**khpB, RNA-binding protein KhpB in Bacillus subtilis [Q01620]**

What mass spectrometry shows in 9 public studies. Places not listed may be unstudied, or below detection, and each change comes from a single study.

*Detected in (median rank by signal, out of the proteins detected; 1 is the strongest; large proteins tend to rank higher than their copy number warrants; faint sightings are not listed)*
pellicle biofilm — no. 1000 of 2500 (1 study)
cultured cells — no. 920 of 1700 (5 studies, 610 to 1200)
spores — no. 880 of 1300 (1 study)

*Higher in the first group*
cytosolic fraction of Bacillus subtilis 168 carrying pRAG3::isaA grown in LB medium; subtilin-induced IsaA production (2 h) vs non-induced: quantified only in IsaA induced (n=3)

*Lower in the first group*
Bacillus subtilis PY79 cells with stop codons in rsbRA and rsbS and deletion of other stressosome components; 3% ethanol (60 min) vs untreated, in rsbRA/rsbS stop-codon strain: 1.6-fold (n=3)
Bacillus subtilis cultures grown in LB medium at 37 °C; 60 min at 54 °C vs before heat shock, wild type: 3.7-fold (n=3)
Bacillus subtilis 168 cells grown in LB; transition phase vs late exponential phase, wild type: 1.5-fold (n=4)